Title: POLL, DNA polymerase lambda in Homo sapiens

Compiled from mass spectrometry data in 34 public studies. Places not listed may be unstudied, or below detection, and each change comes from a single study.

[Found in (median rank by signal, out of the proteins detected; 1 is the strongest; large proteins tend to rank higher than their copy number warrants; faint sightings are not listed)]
  IMR-32 cells | #1500 of 3200 (1 study)
  soleus muscle | #3100 of 5800 (1 study)
  HCT116 cells | #4300 of 8800 (2 studies, 3800 to 4800)
  urothelial cells | #4200 of 7500 (1 study)
  urothelial cells (Homo sapiens with BK polyomavirus) | #4200 of 7500 (1 study)
  renal proximal tubular epithelial cells | #4300 of 7500 (1 study)
  renal proximal tubular epithelial cells (Homo sapiens with BK polyomavirus) | #4300 of 7500 (1 study)
  hESC-derived organoids | #4300 of 7200 (1 study)
  LS180 cells | #5400 of 11000 (1 study)
  HT-29 cells | #4700 of 7500 (1 study)
  HEK293 cells | #5900 of 11000 (1 study)
  T-REx-293 cells | #5500 of 8900 (1 study)
  MDA-MB-468 cells | #6000 of 11000 (1 study)
  D283 Med cells | #5700 of 9600 (1 study)
  SK-MEL-28 cells | #6100 of 11000 (1 study)
  RC-K8 cells | #5200 of 7800 (1 study)
  induced pluripotent stem cells | #6200 of 9600 (1 study)
  U2OS cells | #6000 of 8700 (1 study)
  embryoid bodies | #6400 of 9500 (1 study)
  1321N1 cells | #7400 of 11000 (1 study)

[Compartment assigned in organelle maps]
  nucleus | U2OS cells, NCI-H1975 cells, NCI-H2009 cells
  cytosol | SGBS preadipocytes

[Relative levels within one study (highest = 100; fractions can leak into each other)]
  LCC2 cells 100, MCF7 cells 94, HCC70 cells 75, BT-549 cells 72, down to HCC1954 cells 50
  T47D cells 100, MCF7 cells 74, HCC1143 cells 64, HCC1419 cells 61, down to BT-20 cells 43

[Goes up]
  FACS-sorted erythroid cells from in vitro differentiation of human CD34+ hematopoietic stem and progenitor cells | orthochromatic stage vs polychromatophilic stage | 2× (n=4)
  human HT-1080 fibrosarcoma cells | elesclomol with CuCl2 vs vehicle (DMSO) | 1.7× (n=3)
  human K029A melanoma cells | chronic BRAF-inhibitor resistant vs parental, both DMSO-treated | 1.3× (n=3)

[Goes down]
  human A375 melanoma cells | CR-1-31-B (10 nM, 36 h) vs DMSO | quantified only in A375 DMSO (n=4)
  primary B cells isolated from human peripheral blood and cultured | EBV infection (2 days) vs uninfected | 1.5× (n=3)
  human HCT-116 colon cancer cells | CB039 (24 h) vs DMSO | 1.6× (n=4)
  human HEK293T cells | chronic heat stress 39 °C for 1 day vs 37 °C, wild type | 1.6× (n=3)
  proliferative early-passage human IMR90 lung fibroblasts | DMAG-17 (3 days) vs untreated | 1.6× (n=3)
  H9 human embryonic stem cells differentiating into induced neurons by NGN2 induction | day 12 vs day 0 of neuronal differentiation | 1.4× (n=2)
  human iPSC-derived cells carrying doxycycline-inducible NGN2, cultured feeder-free | day 7 of neuronal induction vs undifferentiated iPSCs | quantified only in iPSC (n=3)
  human KOLF2.1J iPSCs differentiated into neurons in culture | day 7 of neuronal differentiation vs undifferentiated iPSCs | 4.1× (n=5)
  human Ff-I01 iPSCs differentiated into hepatocyte-like cells in 2D culture | day 11 of differentiation vs day 0 iPSCs | 1.8× (n=3)
  human Ff-I01 iPSCs differentiated into hepatocyte-like cells in 2D culture | day 13 of differentiation vs day 0 iPSCs | 2.6× (n=3)
  human Ff-I01 iPSCs differentiated into hepatocyte-like cells in 2D culture | day 17 of differentiation vs day 0 iPSCs | 2.7× (n=2)
  human Ff-I01 iPSCs differentiated into hepatocyte-like cells in 2D culture | day 21 of differentiation vs day 0 iPSCs | 2.6× (n=3)
  human KM-12 colorectal cancer cells | 100 nM CG-428 (2 h) vs DMSO | 1.8× (n=3)
  human LNCaP cells grown in charcoal-stripped serum medium | 10 nM R1881 vs ethanol vehicle | 1.8× (n=3)
  human MCF7 breast cancer cells | long-term estrogen-deprived (LTED) vs parental, both serum-starved and unstimulated | 2.2× (n=3)
  human MM.1S multiple myeloma cells | E14 (1 µM, 18 h) vs DMSO | 1.9× (n=4)
  human U251 glioblastoma cells under continuous temozolomide treatment | temozolomide for 6 days vs untreated | 3.5× (n=5)

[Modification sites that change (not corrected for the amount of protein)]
  S177 phosphorylation (Q9UGP5): human BT-474 cells | 10% serum (10 min) vs untreated | 2.1× lower (n=4)
  T173 phosphorylation (Q9UGP5): human ML-1 cells | 10% serum (10 min) vs untreated | 61× higher (n=4)